# Rattus norvegicus Prkce – Protein kinase C epsilon type

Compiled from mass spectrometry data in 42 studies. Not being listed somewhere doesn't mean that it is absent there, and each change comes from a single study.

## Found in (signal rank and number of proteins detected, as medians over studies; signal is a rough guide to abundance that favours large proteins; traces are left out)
lateral septum [no. 190 of 3800 (1 study)]
frontal cortex [no. 400 of 5800 (2 studies, 320 to 480)]
hippocampus [no. 500 of 4400 (9 studies, middle half 410 to 650)]
nucleus accumbens [no. 610 of 5900 (2 studies, 250 to 960)]
medial amygdala [no. 590 of 4500 (1 study)]
medial prefrontal cortex [no. 810 of 4500 (1 study)]
neocortex [no. 700 of 3300 (1 study)]
cortical neurons [no. 1000 of 4700 (1 study)]
brain [no. 860 of 3000 (8 studies, middle half 660 to 1100)]
cerebellum molecular layer [no. 1500 of 5100 (1 study)]
spinal cord [no. 2000 of 5500 (4 studies, 1200 to 2100)]
testis [no. 1400 of 2800 (1 study)]
cerebellar white matter [no. 2100 of 4900 (1 study)]
trigeminal ganglion [no. 2200 of 4800 (1 study)]
neurointermediate lobe of pituitary [no. 2700 of 7400 (2 studies, 1300 to 4100)]
heart [no. 3200 of 6500 (2 studies, 2400 to 3900)]
right ventricle [no. 3400 of 5300 (1 study)]
cardiomyocytes [no. 3600 of 5500 (1 study)]
left ventricle [no. 3600 of 5400 (1 study)]
INS-1E cells [no. 5700 of 10000 (1 study)]

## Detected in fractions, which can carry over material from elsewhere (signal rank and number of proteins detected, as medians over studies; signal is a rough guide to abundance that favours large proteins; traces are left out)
frontal cortex, synaptosomes [no. 350 of 6700 (1 study)]
hippocampus, synaptoneurosomes [no. 540 of 3800 (1 study)]
striatum, membranes [no. 700 of 2400 (1 study)]

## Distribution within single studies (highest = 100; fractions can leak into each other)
brain 100, heart 20, spleen 19, testis 10, down to kidney 5
fractions of INS-1E cells: cytoplasm 100, whole 30, nucleus 10, membranes 8

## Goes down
thapsigargin 200 nM (24 h) vs untreated — rat INS-1E insulinoma cells — 1.4× (n=2)
7-day myotubes vs undifferentiated myoblasts — membrane-enriched fraction of rat L6 myoblast cell line differentiated into myotubes — 1.8× (n=3)

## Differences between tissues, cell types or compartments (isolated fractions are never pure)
synaptic vesicle fraction vs synaptosome fraction — Rattus norvegicus brain — 6.2× higher (n=3)
brain vs liver — Rattus norvegicus — quantified only in brain (n=3)
cytoplasm vs total lysate — Rattus norvegicus INS-1E cells — 2.3× higher (n=3)

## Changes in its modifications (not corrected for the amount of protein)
S346 and/or S350 phosphorylation (P09216): hyperosmotic stress vs untreated — differentiated rat L6 myotubes — 2.2× higher (n=3)
S368 phosphorylation (P09216): aripiprazole vs untreated — differentiated rat L6 myotubes — 1.7× lower (n=4)